## MRP21, Small ribosomal subunit protein bS21m in Saccharomyces cerevisiae [P38175]

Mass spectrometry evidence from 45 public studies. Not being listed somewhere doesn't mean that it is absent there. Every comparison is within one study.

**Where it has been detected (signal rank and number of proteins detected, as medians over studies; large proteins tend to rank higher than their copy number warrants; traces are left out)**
colonies; rank 1300 of 2500 (1 study)
cultured cells; rank 1700 of 3700 (37 studies, middle half 1200 to 2100)

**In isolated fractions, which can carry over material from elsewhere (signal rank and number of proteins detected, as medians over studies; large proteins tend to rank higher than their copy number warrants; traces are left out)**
cultured cells, mitochondria; rank 370 of 2700 (4 studies, 150 to 510)
cultured cells, 3,000 g pellet; rank 880 of 3900 (1 study)
cultured cells, 1,000 g pellet; rank 1100 of 3900 (1 study)

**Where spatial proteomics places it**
mitochondrion; yeast cells

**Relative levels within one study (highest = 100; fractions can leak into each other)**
fractions of cultured cells: 3,000 g pellet 100, 1,000 g pellet 75, 6,000 g pellet 21

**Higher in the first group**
atg13 pho81 double deletion vs wild type, both under nitrogen starvation, in Saccharomyces cerevisiae W303-derived yeast cells: 1.5-fold (n=3)

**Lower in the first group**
nitrogen limitation (C/N 30) vs carbon limitation, in Saccharomyces cerevisiae chemostat cultures at dilution rate 0.2 per hour: 1.8-fold (n=2)
nitrogen limitation (C/N 50) vs carbon limitation, in Saccharomyces cerevisiae chemostat cultures at dilution rate 0.2 per hour: 2.6-fold (n=2)
nitrogen limitation (C/N 115) vs carbon limitation, in Saccharomyces cerevisiae chemostat cultures at dilution rate 0.2 per hour: 2.6-fold (n=2)
2 h recovery vs YPE growth, wild type, in Saccharomyces cerevisiae cells: 1.5-fold (n=3)
5 h vs 0 h in sporulation medium, in diploid SK1 budding yeast cells: 1.5-fold (n=3)
10 h vs 0 h in sporulation medium, in diploid SK1 budding yeast cells: 2.3-fold (n=3)
8 mM DTT (2 h) vs untreated, in whole-cell homogenate of Saccharomyces cerevisiae (strain SSY122) cells grown in SCD medium: 1.8-fold (n=3)
37 °C vs 23 °C in wild type, in mitochondria isolated from Saccharomyces cerevisiae YPH499 cells: 1.6-fold (n=4)

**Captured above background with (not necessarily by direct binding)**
FLAG-tagged Jlp2 pull-down vs HA-tagged Jlp2 control, in anti-FLAG pull-downs from Saccharomyces cerevisiae cells: 11-fold (n=4)
DestniID-Odc1 proximity labeling vs empty-vector control, in streptavidin pull-downs of desthiobiotin-labeled proteins from Saccharomyces cerevisiae cells: 12-fold (n=3)